## VGlut2 – Sialin, Drosophila melanogaster

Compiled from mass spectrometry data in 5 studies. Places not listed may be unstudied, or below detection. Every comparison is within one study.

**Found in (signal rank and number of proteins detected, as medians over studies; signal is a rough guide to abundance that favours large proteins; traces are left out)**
head; rank 2000 of 5300 (3 studies, 820 to 3400)
larva; rank 2500 of 5100 (2 studies, 2300 to 2700)
prepupa; rank 3400 of 6900 (1 study)